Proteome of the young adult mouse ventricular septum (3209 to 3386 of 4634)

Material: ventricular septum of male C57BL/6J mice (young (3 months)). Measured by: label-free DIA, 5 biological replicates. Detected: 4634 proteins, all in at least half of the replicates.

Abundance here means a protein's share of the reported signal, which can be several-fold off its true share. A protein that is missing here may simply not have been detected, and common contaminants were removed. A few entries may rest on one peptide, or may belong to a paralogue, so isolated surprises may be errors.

* Mtrex Exosome RNA helicase MTR4 [Q9CZU3]; 5.5 ppm
* Corin Atrial natriuretic peptide-converting enzyme [Q9Z319]; 5.5 ppm
* Trmt2a tRNA (uracil-5-)-methyltransferase homolog A [Q8BNV1]; 5.5 ppm
* Nif3l1 NIF3-like protein 1 [Q9EQ80]; 5.5 ppm
* Slc25a16 Solute carrier family 25 member 16 [Q8C0K5]; 5.5 ppm, seen in 4 of 5
* Phgdh D-3-phosphoglycerate dehydrogenase [Q61753]; 5.5 ppm
* Vasp Vasodilator-stimulated phosphoprotein [P70460]; 5.5 ppm, seen in 4 of 5
* Psmb1 Proteasome subunit beta type-1 [O09061]; 5.5 ppm, seen in 4 of 5
* Poglut3 Protein O-glucosyltransferase 3 [G5E897]; 5.5 ppm
* Abhd5 1-acylglycerol-3-phosphate O-acyltransferase ABHD5 [Q9DBL9]; 5.5 ppm
* Ripor1 Rho family-interacting cell polarization regulator 1 [Q68FE6]; 5.5 ppm
* Nkiras2 NF-kappa-B inhibitor-interacting Ras-like protein 2 [Q9CR56]; 5.5 ppm
* Exosc6 Exosome complex component MTR3 [Q8BTW3]; 5.5 ppm
* Cpn1 Carboxypeptidase N catalytic chain [Q9JJN5]; 5.5 ppm
* Glb1 Beta-galactosidase [P23780]; 5.5 ppm
* Exoc6 Exocyst complex component 6 [Q8R313]; 5.5 ppm, seen in 4 of 5
* Arap3 Arf-GAP with Rho-GAP domain, ANK repeat and PH domain-containing protein 3 [Q8R5G7]; 5.5 ppm
* Sh3gl1 Endophilin-A2 [Q62419]; 5.5 ppm
* Hacd2 Very-long-chain (3R)-3-hydroxyacyl-CoA dehydratase 2 [Q9D3B1]; 5.4 ppm
* Smarca4 SWI/SNF-related matrix-associated actin-dependent regulator of chromatin subfamily A member 4 [Q3TKT4]; 5.4 ppm
* Ipo4 Importin-4 [Q8VI75]; 5.4 ppm
* Pgs1 CDP-diacylglycerol--glycerol-3-phosphate 3-phosphatidyltransferase, mitochondrial [Q8BHF7]; 5.4 ppm
* Golga3 Golgin subfamily A member 3 [P55937]; 5.4 ppm
* H2-Ab1 H-2 class II histocompatibility antigen, A beta chain [P14483]; 5.4 ppm
* Gspt2 Eukaryotic peptide chain release factor GTP-binding subunit ERF3B [Q149F3]; 5.4 ppm, seen in 4 of 5
* Cstf1 Cleavage stimulation factor subunit 1 [Q99LC2]; 5.4 ppm, seen in 4 of 5
* Ppih Peptidyl-prolyl cis-trans isomerase H [Q9D868]; 5.4 ppm
* Dnaaf10 Dynein axonemal assembly factor 10 [Q8BGF3]; 5.4 ppm
* Trappc4 Trafficking protein particle complex subunit 4 [Q9ES56]; 5.4 ppm, seen in 4 of 5
* Ric8a Chaperone Ric-8A [Q3TIR3]; 5.4 ppm, seen in 4 of 5
* Trappc12 Trafficking protein particle complex subunit 12 [Q8K2L8]; 5.4 ppm
* Ptcd1 Pentatricopeptide repeat-containing protein 1, mitochondrial [Q8C2E4]; 5.4 ppm
* Ptpn2 Tyrosine-protein phosphatase non-receptor type 2 [Q06180]; 5.4 ppm
* Wbp11 WW domain-binding protein 11 [Q923D5]; 5.4 ppm
* Tbc1d17 TBC1 domain family member 17 [Q8BYH7]; 5.4 ppm
* Syt1 Synaptotagmin-1 [P46096]; 5.4 ppm
* Dmac2 Distal membrane-arm assembly complex protein 2 [Q9D7K5]; 5.4 ppm
* Arfip1 Arfaptin-1 [G5E8V9]; 5.4 ppm, seen in 3 of 5
* Htatsf1 17S U2 SnRNP complex component HTATSF1 [Q8BGC0]; 5.4 ppm
* Gripap1 GRIP1-associated protein 1 [Q8VD04]; 5.4 ppm
* Ythdf3 YTH domain-containing family protein 3 [Q8BYK6]; 5.3 ppm
* Epha4 Ephrin type-A receptor 4 [Q03137]; 5.3 ppm
* Ppp3cc Serine/threonine-protein phosphatase 2B catalytic subunit gamma isoform [P48455]; 5.3 ppm, seen in 4 of 5
* C2 Complement C2 [P21180]; 5.3 ppm, seen in 4 of 5
* F13b Coagulation factor XIII B chain [Q07968]; 5.3 ppm
* Itsn2 Intersectin-2 [Q9Z0R6]; 5.3 ppm
* Myo9b Unconventional myosin-IXb [Q9QY06]; 5.3 ppm, seen in 4 of 5
* Slc44a1 Choline transporter-like protein 1 [Q6X893]; 5.3 ppm
* Znf667 Zinc finger protein 667 [Q2TL60]; 5.3 ppm
* Prmt5 Protein arginine N-methyltransferase 5 [Q8CIG8]; 5.3 ppm
* Cnpy3 Protein canopy homolog 3 [Q9DAU1]; 5.3 ppm
* Tcea3 Transcription elongation factor A protein 3 [P23881]; 5.3 ppm
* Prpf38b Pre-mRNA-splicing factor 38B [Q80SY5]; 5.3 ppm
* Fcho2 F-BAR domain only protein 2 [Q3UQN2]; 5.3 ppm
* Nudcd2 NudC domain-containing protein 2 [Q9CQ48]; 5.3 ppm
* Arl6ip1 ADP-ribosylation factor-like protein 6-interacting protein 1 [Q9JKW0]; 5.3 ppm
* F12 Coagulation factor XII [Q80YC5]; 5.3 ppm, seen in 4 of 5
* Agfg2 Arf-GAP domain and FG repeat-containing protein 2 [Q80WC7]; 5.3 ppm
* Scamp3 Secretory carrier-associated membrane protein 3 [O35609]; 5.3 ppm
* Uck1 Uridine-cytidine kinase 1 [P52623]; 5.3 ppm, seen in 3 of 5
* Trip12 E3 ubiquitin-protein ligase TRIP12 [G5E870]; 5.2 ppm
* Klc2 Kinesin light chain 2 [O88448]; 5.2 ppm
* Dnajc5 DnaJ homolog subfamily C member 5 [P60904]; 5.2 ppm
* Stab1 Stabilin-1 [Q8R4Y4]; 5.2 ppm
* Snx4 Sorting nexin-4 [Q91YJ2]; 5.2 ppm
* Prkab2 5'-AMP-activated protein kinase subunit beta-2 [Q6PAM0]; 5.2 ppm
* Dock1 Dedicator of cytokinesis protein 1 [Q8BUR4]; 5.2 ppm
* Extl2 Exostosin-like 2 [Q9ES89]; 5.2 ppm
* Rgs6 Regulator of G-protein signaling 6 [Q9Z2H2]; 5.2 ppm, seen in 3 of 5
* Arrb1 Beta-arrestin-1 [Q8BWG8]; 5.2 ppm
* Scaf4 SR-related and CTD-associated factor 4 [Q7TSH6]; 5.2 ppm
* Nup107 Nuclear pore complex protein Nup107 [Q8BH74]; 5.2 ppm
* Itgb5 Integrin beta-5 [O70309]; 5.2 ppm
* Crnkl1 Crooked neck-like protein 1 [P63154]; 5.2 ppm
* Tpmt Thiopurine S-methyltransferase [O55060]; 5.2 ppm
* Ptpn3 Tyrosine-protein phosphatase non-receptor type 3 [A2ALK8]; 5.2 ppm
* Mical3 [F-actin]-monooxygenase MICAL3 [Q8CJ19]; 5.2 ppm
* Rap1gap2 Rap1 GTPase-activating protein 2 [Q5SVL6]; 5.2 ppm
* Tarbp2 RISC-loading complex subunit TARBP2 [P97473]; 5.2 ppm
* Eif2b5 Translation initiation factor eIF2B subunit epsilon [Q8CHW4]; 5.2 ppm
* Thumpd3 tRNA (guanine(6)-N(2))-methyltransferase THUMP3 [P97770]; 5.2 ppm, seen in 4 of 5
* Armh3 Armadillo-like helical domain-containing protein 3 [Q6PD19]; 5.2 ppm
* Itih3 Inter-alpha-trypsin inhibitor heavy chain H3 [Q61704]; 5.2 ppm
* Supt6h Transcription elongation factor SPT6 [Q62383]; 5.1 ppm
* Uaca Uveal autoantigen with coiled-coil domains and ankyrin repeats [Q8CGB3]; 5.1 ppm
* Ensa Alpha-endosulfine [P60840]; 5.1 ppm, seen in 4 of 5
* Mrpl50 Large ribosomal subunit protein mL50 [Q8VDT9]; 5.1 ppm
* Tfip11 Tuftelin-interacting protein 11 [Q9ERA6]; 5.1 ppm
* Ggps1 Geranylgeranyl pyrophosphate synthase [Q9WTN0]; 5.1 ppm
* Rmdn2 Regulator of microtubule dynamics protein 2 [Q8BSE0]; 5.1 ppm
* Trip6 Thyroid receptor-interacting protein 6 [Q9Z1Y4]; 5.1 ppm
* Focad Focadhesin [A2AKG8]; 5.1 ppm
* Pex14 Peroxisomal membrane protein PEX14 [Q9R0A0]; 5.1 ppm
* Pds5b Sister chromatid cohesion protein PDS5 homolog B [Q4VA53]; 5.1 ppm
* Vac14 Protein VAC14 homolog [Q80WQ2]; 5.1 ppm
* Tor1b Torsin-1B [Q9ER41]; 5.1 ppm
* Antxr2 Anthrax toxin receptor 2 [Q6DFX2]; 5.1 ppm
* Prrc2a Protein PRRC2A [Q7TSC1]; 5.1 ppm
* Bola2 BolA-like protein 2 [Q8BGS2]; 5.1 ppm, seen in 4 of 5
* Naa30 N-alpha-acetyltransferase 30 [Q8CES0]; 5.1 ppm
* Nup133 Nuclear pore complex protein Nup133 [Q8R0G9]; 5.1 ppm
* Mapk8ip3 C-Jun-amino-terminal kinase-interacting protein 3 [Q9ESN9]; 5.1 ppm
* Tmco1 Calcium load-activated calcium channel [Q921L3]; 5.1 ppm
* Ankle2 Ankyrin repeat and LEM domain-containing protein 2 [Q6P1H6]; 5.1 ppm
* Wdr44 WD repeat-containing protein 44 [Q6NVE8]; 5 ppm
* Sipa1 Signal-induced proliferation-associated protein 1 [P46062]; 5 ppm
* Smpd4 Sphingomyelin phosphodiesterase 4 [Q6ZPR5]; 5 ppm
* Nrf1 Nuclear respiratory factor 1 [Q9WU00]; 5 ppm, seen in 4 of 5
* Ddah2 Putative hydrolase DDAH2 [Q99LD8]; 5 ppm
* Cog7 Conserved oligomeric Golgi complex subunit 7 [Q3UM29]; 5 ppm, seen in 4 of 5
* Cggbp1 CGG triplet repeat-binding protein 1 [Q8BHG9]; 5 ppm, seen in 4 of 5
* Map7 Ensconsin [O88735]; 5 ppm
* Abca9 ATP-binding cassette sub-family A member 9 [Q8K449]; 5 ppm
* Angel2 Protein angel homolog 2 [Q8K1C0]; 5 ppm
* Matn2 Matrilin-2 [O08746]; 5 ppm, seen in 4 of 5
* Gde1 Glycerophosphodiester phosphodiesterase 1 [Q9JL56]; 5 ppm, seen in 3 of 5
* Atp2a3 Sarcoplasmic/endoplasmic reticulum calcium ATPase 3 [Q64518]; 5 ppm
* Tnpo3 Transportin-3 [Q6P2B1]; 5 ppm
* Cct6b T-complex protein 1 subunit zeta-2 [Q61390]; 5 ppm, seen in 4 of 5
* Txlna Alpha-taxilin [Q6PAM1]; 5 ppm
* Rmc1 Regulator of MON1-CCZ1 complex [Q8VC42]; 5 ppm
* Ddah1 N(G),N(G)-dimethylarginine dimethylaminohydrolase 1 [Q9CWS0]; 5 ppm, seen in 4 of 5
* Spcs2 Signal peptidase complex subunit 2 [Q9CYN2]; 5 ppm, seen in 4 of 5
* Ntmt1 N-terminal Xaa-Pro-Lys N-methyltransferase 1 [Q8R2U4]; 4.9 ppm, seen in 4 of 5
* Dock6 Dedicator of cytokinesis protein 6 [Q8VDR9]; 4.9 ppm
* Aif1 Allograft inflammatory factor 1 [O70200]; 4.9 ppm
* Pip4k2b Phosphatidylinositol 5-phosphate 4-kinase type-2 beta [Q80XI4]; 4.9 ppm
* Srm Spermidine synthase [Q64674]; 4.9 ppm
* Gtf2f2 General transcription factor IIF subunit 2 [Q8R0A0]; 4.9 ppm, seen in 4 of 5
* Gtpbp4 GTP-binding protein 4 [Q99ME9]; 4.9 ppm
* Kmt2b Histone-lysine N-methyltransferase 2B [O08550]; 4.9 ppm
* Nucks1 Nuclear ubiquitous casein and cyclin-dependent kinase substrate 1 [Q80XU3]; 4.9 ppm
* Nhlrc1 E3 ubiquitin-protein ligase NHLRC1 [Q8BR37]; 4.9 ppm
* Thoc2 THO complex subunit 2 [B1AZI6]; 4.9 ppm, seen in 4 of 5
* Tbc1d15 TBC1 domain family member 15 [Q9CXF4]; 4.9 ppm
* Sorbs3 Vinexin [Q9R1Z8]; 4.9 ppm, seen in 4 of 5
* Timm10b Mitochondrial import inner membrane translocase subunit Tim10 B [Q9WV96]; 4.9 ppm
* Xpo5 Exportin-5 [Q924C1]; 4.9 ppm
* Slco3a1 Solute carrier organic anion transporter family member 3A1 [Q8R3L5]; 4.9 ppm
* Cox10 Protoheme IX farnesyltransferase, mitochondrial [Q8CFY5]; 4.9 ppm
* Pip4k2c Phosphatidylinositol 5-phosphate 4-kinase type-2 gamma [Q91XU3]; 4.9 ppm
* Mrps6 Small ribosomal subunit protein bS6m [P58064]; 4.9 ppm
* Entpd5 Ectonucleoside triphosphate diphosphohydrolase 5 [Q9WUZ9]; 4.9 ppm
* Pak3 Serine/threonine-protein kinase PAK 3 [Q61036]; 4.8 ppm
* Pcmtd1 Protein-L-isoaspartate O-methyltransferase domain-containing protein 1 [P59913]; 4.8 ppm
* Rnh1 Ribonuclease inhibitor [Q91VI7]; 4.8 ppm
* Micu1 Calcium uptake protein 1, mitochondrial [Q8VCX5]; 4.8 ppm
* Gucy2e Retinal guanylyl cyclase 1 [P52785]; 4.8 ppm, seen in 4 of 5
* Parp9 Protein mono-ADP-ribosyltransferase PARP9 [Q8CAS9]; 4.8 ppm
* Hexa Beta-hexosaminidase subunit alpha [P29416]; 4.8 ppm
* Fbln2 Fibulin-2 [P37889]; 4.8 ppm
* Pofut2 GDP-fucose protein O-fucosyltransferase 2 [Q8VHI3]; 4.8 ppm
* Rbm15 RNA-binding protein 15 [Q0VBL3]; 4.8 ppm
* Dad1 Dolichyl-diphosphooligosaccharide--protein glycosyltransferase subunit DAD1 [P61804]; 4.8 ppm
* Pon3 Serum paraoxonase/lactonase 3 [Q62087]; 4.8 ppm
* Dnaaf5 Dynein axonemal assembly factor 5 [B9EJR8]; 4.8 ppm
* Prkacb cAMP-dependent protein kinase catalytic subunit beta [P68181]; 4.8 ppm
* Atp11a Phospholipid-transporting ATPase IH [P98197]; 4.8 ppm
* Bche Cholinesterase [Q03311]; 4.8 ppm
* Gigyf2 GRB10-interacting GYF protein 2 [Q6Y7W8]; 4.8 ppm
* Cnot10 CCR4-NOT transcription complex subunit 10 [Q8BH15]; 4.8 ppm
* Ebp 3-beta-hydroxysteroid-Delta(8),Delta(7)-isomerase [P70245]; 4.8 ppm
* Egfr Epidermal growth factor receptor [Q01279]; 4.8 ppm
* Eepd1 Endonuclease/exonuclease/phosphatase family domain-containing protein 1 [Q3TGW2]; 4.8 ppm
* Samd4a Protein Smaug homolog 1 [Q8CBY1]; 4.8 ppm
* Cuedc1 CUE domain-containing protein 1 [Q8R3V6]; 4.8 ppm
* Stag1 Cohesin subunit SA-1 [Q9D3E6]; 4.8 ppm
* Ppfia3 Liprin-alpha-3 [P60469]; 4.8 ppm
* Xpot Exportin-T [Q9CRT8]; 4.8 ppm
* Col11a1 Collagen alpha-1(XI) chain [Q61245]; 4.8 ppm, seen in 3 of 5
* Stard7 StAR-related lipid transfer protein 7, mitochondrial [Q8R1R3]; 4.7 ppm
* Tap1 Antigen peptide transporter 1 [P21958]; 4.7 ppm
* Ptpn23 Tyrosine-protein phosphatase non-receptor type 23 [Q6PB44]; 4.7 ppm, seen in 4 of 5
* Rgl2 Ral guanine nucleotide dissociation stimulator-like 2 [Q61193]; 4.7 ppm
* Usp25 Ubiquitin carboxyl-terminal hydrolase 25 [P57080]; 4.7 ppm
* Dhx36 ATP-dependent DNA/RNA helicase DHX36 [Q8VHK9]; 4.7 ppm
* Tmem135 Transmembrane protein 135 [Q9CYV5]; 4.7 ppm, seen in 3 of 5
* Dnajb5 DnaJ homolog subfamily B member 5 [O89114]; 4.7 ppm